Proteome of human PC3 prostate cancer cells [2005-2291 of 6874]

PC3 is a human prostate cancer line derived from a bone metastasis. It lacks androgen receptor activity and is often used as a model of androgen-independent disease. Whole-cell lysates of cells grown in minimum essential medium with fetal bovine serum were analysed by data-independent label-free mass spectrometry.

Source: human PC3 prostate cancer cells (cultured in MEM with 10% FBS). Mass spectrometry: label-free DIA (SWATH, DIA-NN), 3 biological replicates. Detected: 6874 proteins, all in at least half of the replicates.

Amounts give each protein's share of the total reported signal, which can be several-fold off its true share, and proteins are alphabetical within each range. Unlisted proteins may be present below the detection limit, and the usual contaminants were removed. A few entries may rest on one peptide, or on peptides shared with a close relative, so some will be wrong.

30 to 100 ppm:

| Gene | Name |
| --- | --- |
| AAK1 | AP2-associated protein kinase 1 |
| ABI1 | Abl interactor 1 |
| ACAA2 | 3-ketoacyl-CoA thiolase, mitochondrial |
| ACSL4 | Long-chain-fatty-acid--CoA ligase 4 |
| ACY1 | Aminoacylase-1 |
| AGPS | Alkyldihydroxyacetonephosphate synthase, peroxisomal |
| AKR1C3 | Aldo-keto reductase family 1 member C3 |
| ALCAM | CD166 antigen |
| ALDH5A1 | Succinate-semialdehyde dehydrogenase, mitochondrial |
| ALG5 | Dolichyl-phosphate beta-glucosyltransferase |
| AMDHD2 | N-acetylglucosamine-6-phosphate deacetylase |
| AP3D1 | AP-3 complex subunit delta-1 |
| APPL2 | DCC-interacting protein 13-beta |
| ARFGAP2 | ADP-ribosylation factor GTPase-activating protein 2 |
| ARFGEF2 | Brefeldin A-inhibited guanine nucleotide-exchange protein 2 |
| ARHGEF7 | Rho guanine nucleotide exchange factor 7 |
| ASS1 | Argininosuccinate synthase |
| ATAD3B | ATPase family AAA domain-containing protein 3B |
| ATL2 | Atlastin-2 |
| ATP6AP2 | Renin receptor |
| B3GALT6 | Beta-1,3-galactosyltransferase 6 |
| BASP1 | Brain acid soluble protein 1 |
| BLMH | Bleomycin hydrolase |
| BRI3BP | BRI3-binding protein |
| BYSL | Bystin |
| CASP8 | Caspase-8 |
| CC2D1A | Coiled-coil and C2 domain-containing protein 1A |
| CD55 | Complement decay-accelerating factor |
| CD81 | CD81 antigen |
| CDA | Cytidine deaminase |
| CDH2 | Cadherin-2 |
| CDK9 | Cyclin-dependent kinase 9 |
| CHID1 | Chitinase domain-containing protein 1 |
| CIAO1 | Probable cytosolic iron-sulfur protein assembly protein CIAO1 |
| CIAPIN1 | Anamorsin |
| CLDN3 | Claudin-3 |
| CLIP2 | CAP-Gly domain-containing linker protein 2 |
| CLSTN1 | Calsyntenin-1 |
| CMC1 | COX assembly mitochondrial protein homolog |
| CNOT1 | CCR4-NOT transcription complex subunit 1 |
| COQ5 | 2-methoxy-6-polyprenyl-1,4-benzoquinol methylase, mitochondrial |
| COX16 | Cytochrome c oxidase assembly protein COX16 homolog, mitochondrial |
| COX6B1 | Cytochrome c oxidase subunit 6B1 |
| CPT2 | Carnitine O-palmitoyltransferase 2, mitochondrial |
| CREB1 | Cyclic AMP-responsive element-binding protein 1 |
| CST3 | Cystatin-C |
| CSTF1 | Cleavage stimulation factor subunit 1 |
| CTHRC1 | Collagen triple helix repeat-containing protein 1 |
| CTSA | Lysosomal protective protein |
| CUTA | Protein CutA |
| DCK | Deoxycytidine kinase |
| DCP1A | mRNA-decapping enzyme 1A |
| DCTN3 | Dynactin subunit 3 |
| DDX23 | Probable ATP-dependent RNA helicase DDX23 |
| DDX39A | ATP-dependent RNA helicase DDX39A |
| DHPS | Deoxyhypusine synthase |
| DHRS4 | Dehydrogenase/reductase SDR family member 4 |
| DHRS7B | Dehydrogenase/reductase SDR family member 7B |
| DHX36 | ATP-dependent DNA/RNA helicase DHX36 |
| DLGAP5 | Disks large-associated protein 5 |
| DNAJC19 | Mitochondrial import inner membrane translocase subunit TIM14 |
| DNAJC7 | DnaJ homolog subfamily C member 7 |
| DNMT1 | DNA (cytosine-5)-methyltransferase 1 |
| DPP7 | Dipeptidyl peptidase 2 |
| DPYSL3 | Dihydropyrimidinase-related protein 3 |
| DR1 | Protein Dr1 |
| DTD1 | D-aminoacyl-tRNA deacylase 1 |
| ECSIT | Evolutionarily conserved signaling intermediate in Toll pathway, mitochondrial |
| EI24 | Etoposide-induced protein 2.4 homolog |
| ELAC2 | Zinc phosphodiesterase ELAC protein 2 |
| ELP3 | Elongator complex protein 3 |
| EMC2 | ER membrane protein complex subunit 2 |
| EMC8 | ER membrane protein complex subunit 8 |
| EMD | Emerin |
| EPB41L2 | Band 4.1-like protein 2 |
| EPHX2 | Bifunctional epoxide hydrolase 2 |
| EPS15L1 | Epidermal growth factor receptor substrate 15-like 1 |
| ERG28 | Ergosterol biosynthetic protein 28 homolog |
| EXOC2 | Exocyst complex component 2 |
| EXOC5 | Exocyst complex component 5 |
| FAH | Fumarylacetoacetase |
| FBP2 | Fructose-1,6-bisphosphatase isozyme 2 |
| FBXO22 | F-box only protein 22 |
| FECH | Ferrochelatase, mitochondrial |
| FHL1 | Four and a half LIM domains protein 1 |
| FN3KRP | Ketosamine-3-kinase |
| GALM | Galactose mutarotase |
| GAR1 | H/ACA ribonucleoprotein complex subunit 1 |
| GCC2 | GRIP and coiled-coil domain-containing protein 2 |
| GLUL | Glutamine synthetase |
| GNL1 | Guanine nucleotide-binding protein-like 1 |
| GNL3 | Guanine nucleotide-binding protein-like 3 |
| GPX8 | Probable glutathione peroxidase 8 |
| GRWD1 | Glutamate-rich WD repeat-containing protein 1 |
| GSTZ1 | Maleylacetoacetate isomerase |
| GTF2H2/GTF2H2C | General transcription factor IIH subunit 2 |
| GYS1 | Glycogen [starch] synthase, muscle |
| H1-10 | Histone H1.10 |
| HAT1 | Histone acetyltransferase type B catalytic subunit |
| HGH1 | Protein HGH1 homolog |
| HLCS | Biotin--protein ligase |
| HSD17B11 | Estradiol 17-beta-dehydrogenase 11 |
| HTATIP2 | Protein HTATIP2 |
| IAH1 | Isoamyl acetate-hydrolyzing esterase 1 homolog |
| IBA57 | Iron-sulfur cluster assembly factor IBA57, mitochondrial |
| IFI35 | Interferon-induced 35 kDa protein |
| IFITM3 | Interferon-induced transmembrane protein 3 |
| ISYNA1 | Inositol-3-phosphate synthase 1 |
| JAGN1 | Protein jagunal homolog 1 |
| KANK2 | KN motif and ankyrin repeat domain-containing protein 2 |
| L2HGDH | L-2-hydroxyglutarate dehydrogenase, mitochondrial |
| LAMTOR4 | Ragulator complex protein LAMTOR4 |
| LBR | Delta(14)-sterol reductase LBR |
| LCLAT1 | Lysocardiolipin acyltransferase 1 |
| LIMS1 | LIM and senescent cell antigen-like-containing domain protein 1 |
| LMF2 | Lipase maturation factor 2 |
| LRRFIP1 | Leucine-rich repeat flightless-interacting protein 1 |
| LSM1 | U6 snRNA-associated Sm-like protein LSm1 |
| LUC7L2 | Putative RNA-binding protein Luc7-like 2 |
| LYPLA1 | Acyl-protein thioesterase 1 |
| LYPLAL1 | Lysophospholipase-like protein 1 |
| MACF1 | Microtubule-actin cross-linking factor 1, isoforms 1/2/3/4/5 |
| MAD2L1 | Mitotic spindle assembly checkpoint protein MAD2A |
| MAN2B1 | Lysosomal alpha-mannosidase |
| MAP1S | Microtubule-associated protein 1S |
| MAX | Protein max |
| MBLAC2 | Acyl-coenzyme A thioesterase MBLAC2 |
| ME2 | NAD-dependent malic enzyme, mitochondrial |
| METAP2 | Methionine aminopeptidase 2 |
| MIA3 | Transport and Golgi organization protein 1 homolog |
| MMP14 | Matrix metalloproteinase-14 |
| MMS19 | MMS19 nucleotide excision repair protein homolog |
| MOSPD2 | Motile sperm domain-containing protein 2 |
| MOV10 | Helicase MOV-10 |
| MPRIP | Myosin phosphatase Rho-interacting protein |
| MPST | 3-mercaptopyruvate sulfurtransferase |
| MRI1 | Methylthioribose-1-phosphate isomerase |
| MRPL20 | Large ribosomal subunit protein bL20m |
| MRPL24 | Large ribosomal subunit protein uL24m |
| MRPL38 | Large ribosomal subunit protein mL38 |
| MRPL4 | Large ribosomal subunit protein uL4m |
| MRPL41 | Large ribosomal subunit protein mL41 |
| MRPL43 | Large ribosomal subunit protein mL43 |
| MRPL46 | Large ribosomal subunit protein mL46 |
| MRPL53 | Large ribosomal subunit protein mL53 |
| MRPL55 | Large ribosomal subunit protein mL55 |
| MRPL58 | Large ribosomal subunit protein mL62 |
| MRPS17 | Small ribosomal subunit protein uS17m |
| MRPS22 | Small ribosomal subunit protein mS22 |
| MRPS23 | Small ribosomal subunit protein mS23 |
| MRPS24 | Small ribosomal subunit protein uS3m |
| MRPS35 | Small ribosomal subunit protein mS35 |
| MRPS7 | Small ribosomal subunit protein uS7m |
| MSH6 | DNA mismatch repair protein Msh6 |
| MTMR11 | Myotubularin-related protein 11 |
| MTPN | Myotrophin |
| MYO9B | Unconventional myosin-IXb |
| NAA50 | N-alpha-acetyltransferase 50 |
| NDUFA11 | NADH dehydrogenase [ubiquinone] 1 alpha subcomplex subunit 11 |
| NDUFA2 | NADH dehydrogenase [ubiquinone] 1 alpha subcomplex subunit 2 |
| NDUFAF3 | NADH dehydrogenase [ubiquinone] 1 alpha subcomplex assembly factor 3 |
| NDUFB3 | NADH dehydrogenase [ubiquinone] 1 beta subcomplex subunit 3 |
| NEK9 | Serine/threonine-protein kinase Nek9 |
| NHP2 | H/ACA ribonucleoprotein complex subunit 2 |
| NIF3L1 | NIF3-like protein 1 |
| NIT1 | Deaminated glutathione amidase |
| NNT | NAD(P) transhydrogenase, mitochondrial |
| NOC3L | Nucleolar complex protein 3 homolog |
| NPTN | Neuroplastin |
| NUCB1 | Nucleobindin-1 |
| NUCB2 | Nucleobindin-2 |
| NUCKS1 | Nuclear ubiquitous casein and cyclin-dependent kinase substrate 1 |
| NUDT2 | Bis(5'-nucleosyl)-tetraphosphatase [asymmetrical] |
| NUP153 | Nuclear pore complex protein Nup153 |
| NUP37 | Nucleoporin Nup37 |
| NUP50 | Nuclear pore complex protein Nup50 |
| NUP54 | Nucleoporin p54 |
| OGT | UDP-N-acetylglucosamine--peptide N-acetylglucosaminyltransferase 110 kDa subunit |
| OSBPL8 | Oxysterol-binding protein-related protein 8 |
| OSBPL9 | Oxysterol-binding protein-related protein 9 |
| OSGEP | tRNA N6-adenosine threonylcarbamoyltransferase |
| OXCT1 | Succinyl-CoA:3-ketoacid coenzyme A transferase 1, mitochondrial |
| PALM2AKAP2 | PALM2-AKAP2 fusion protein |
| PANK4 | 4'-phosphopantetheine phosphatase |
| PBXIP1 | Pre-B-cell leukemia transcription factor-interacting protein 1 |
| PDCD5 | Programmed cell death protein 5 |
| PDHX | Pyruvate dehydrogenase protein X component, mitochondrial |
| PDXP | Chronophin |
| PEX14 | Peroxisomal membrane protein PEX14 |
| PFAS | Phosphoribosylformylglycinamidine synthase |
| PGM2L1 | Glucose 1,6-bisphosphate synthase |
| PIN4 | Peptidyl-prolyl cis-trans isomerase NIMA-interacting 4 |
| PIR | Pirin |
| PITPNA | Phosphatidylinositol transfer protein alpha isoform |
| PKP2 | Plakophilin-2 |
| PKP3 | Plakophilin-3 |
| PLCXD3 | PI-PLC X domain-containing protein 3 |
| PML | Protein PML |
| PNO1 | RNA-binding protein PNO1 |
| POGLUT3 | Protein O-glucosyltransferase 3 |
| POLR1D | DNA-directed RNA polymerases I and III subunit RPAC2 |
| POLR2H | DNA-directed RNA polymerases I, II, and III subunit RPABC3 |
| PPFIA1 | Liprin-alpha-1 |
| PPIH | Peptidyl-prolyl cis-trans isomerase H |
| PPL | Periplakin |
| PPP1R12A | Protein phosphatase 1 regulatory subunit 12A |
| PPP4C | Serine/threonine-protein phosphatase 4 catalytic subunit |
| PPP5C | Serine/threonine-protein phosphatase 5 |
| PRKCD | Protein kinase C delta type |
| PSMG1 | Proteasome assembly chaperone 1 |
| PTDSS2 | Phosphatidylserine synthase 2 |
| PTER | N-acetyltaurine hydrolase |
| QDPR | Dihydropteridine reductase |
| RAB33B | Ras-related protein Rab-33B |
| RADX | RPA-related protein RADX |
| RANBP6 | Ran-binding protein 6 |
| RBX1 | E3 ubiquitin-protein ligase RBX1 |
| RDH13 | Retinol dehydrogenase 13 |
| REEP6 | Receptor expression-enhancing protein 6 |
| RFC5 | Replication factor C subunit 5 |
| RFT1 | Man(5)GlcNAc(2)-PP-dolichol translocation protein RFT1 |
| RIN2 | Ras and Rab interactor 2 |
| RIOK3 | Serine/threonine-protein kinase RIO3 |
| RIOX1 | Ribosomal oxygenase 1 |
| RPL22L1 | Ribosomal protein eL22-like |
| RRAS2 | Ras-related protein R-Ras2 |
| S100A4 | Protein S100-A4 |
| SAFB | Scaffold attachment factor B1 |
| SAP18 | Histone deacetylase complex subunit SAP18 |
| SAR1B | Small COPII coat GTPase SAR1B |
| SCFD1 | Sec1 family domain-containing protein 1 |
| SEC23IP | SEC23-interacting protein |
| SEH1L | Nucleoporin SEH1 |
| SEPTIN8 | Septin-8 |
| SERPINB8 | Serpin B8 |
| SHTN1 | Shootin-1 |
| SLC16A1 | Monocarboxylate transporter 1 |
| SLC1A4 | Neutral amino acid transporter A |
| SLC25A29 | Mitochondrial basic amino acids transporter |
| SLC27A3 | Long-chain fatty acid transport protein 3 |
| SLC35F2 | Solute carrier family 35 member F2 |
| SLC35F6 | Solute carrier family 35 member F6 |
| SLFN5 | Schlafen family member 5 |
| SLK | STE20-like serine/threonine-protein kinase |
| SMAP | Small acidic protein |
| SMYD3 | Histone-lysine N-methyltransferase SMYD3 |
| SNAP23 | Synaptosomal-associated protein 23 |
| SRP19 | Signal recognition particle 19 kDa protein |
| SRRM2 | Serine/arginine repetitive matrix protein 2 |
| SSRP1 | FACT complex subunit SSRP1 |
| STAT2 | Signal transducer and activator of transcription 2 |
| STIM1 | Stromal interaction molecule 1 |
| STING1 | Stimulator of interferon genes protein |
| STUB1 | E3 ubiquitin-protein ligase CHIP |
| STX12 | Syntaxin-12 |
| SUPT6H | Transcription elongation factor SPT6 |
| TAX1BP1 | Tax1-binding protein 1 |
| TBL1XR1 | F-box-like/WD repeat-containing protein TBL1XR1 |
| TBRG4 | FAST kinase domain-containing protein 4 |
| TCOF1 | Treacle protein |
| TEX10 | Testis-expressed protein 10 |
| THOC3 | THO complex subunit 3 |
| TMED1 | Transmembrane emp24 domain-containing protein 1 |
| TMEM123 | Porimin |
| TMEM126A | Transmembrane protein 126A |
| TMEM230 | Transmembrane protein 230 |
| TMEM30A | Cell cycle control protein 50A |
| TMEM45B | Transmembrane protein 45B |
| TMEM97 | Sigma intracellular receptor 2 |
| TMOD3 | Tropomodulin-3 |
| TPRG1L | Tumor protein p63-regulated gene 1-like protein |
| TPX2 | Targeting protein for Xklp2 |
| TRAPPC1 | Trafficking protein particle complex subunit 1 |
| TYMS | Thymidylate synthase |
| U2SURP | U2 snRNP-associated SURP motif-containing protein |
| UBAP2L | Ubiquitin-associated protein 2-like |
| UBE2A | Ubiquitin-conjugating enzyme E2 A |
| UBE2D1 | Ubiquitin-conjugating enzyme E2 D1 |
| UBE2G2 | Ubiquitin-conjugating enzyme E2 G2 |
| UBE3A | Ubiquitin-protein ligase E3A |
| UNC119B | Protein unc-119 homolog B |
| VASP | Vasodilator-stimulated phosphoprotein |
| VMA21 | Vacuolar ATPase assembly integral membrane protein VMA21 |
| VPS33A | Vacuolar protein sorting-associated protein 33A |
| VPS52 | Vacuolar protein sorting-associated protein 52 homolog |
| WFS1 | Wolframin |
| ZC3HAV1 | Zinc finger CCCH-type antiviral protein 1 |